Title: Ubiquitinated proteins labelled by BirA-TRIM3 versus BirA alone in human HEK293T cells without proteasome inhibition

TRIM3 is a RING-type E3 ubiquitin ligase closely related to TRIM2 and also expressed in the brain. HEK293T cells co-expressed biotin-acceptor-tagged ubiquitin with either BirA fused to TRIM3 or BirA alone. Biotinylated ubiquitinated proteins were captured with streptavidin to look for TRIM3 substrates.

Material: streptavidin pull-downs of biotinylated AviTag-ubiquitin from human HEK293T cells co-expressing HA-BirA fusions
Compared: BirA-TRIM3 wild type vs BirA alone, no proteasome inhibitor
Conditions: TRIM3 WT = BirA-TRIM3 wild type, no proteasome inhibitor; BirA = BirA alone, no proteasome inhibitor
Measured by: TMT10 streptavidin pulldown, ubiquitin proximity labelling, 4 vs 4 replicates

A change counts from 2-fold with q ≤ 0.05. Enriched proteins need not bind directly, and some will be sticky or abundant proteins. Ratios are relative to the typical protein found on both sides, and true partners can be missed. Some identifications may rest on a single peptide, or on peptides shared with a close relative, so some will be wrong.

Of 5974 proteins compared, 1 was enriched.

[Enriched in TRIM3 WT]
gene,accession,fold,same_direction_in,q
TRIM3,O75382,2.6-fold,4/4,0.0001

TRIM3 itself is enriched, which reflects labelling of the bait, likely through autoubiquitination.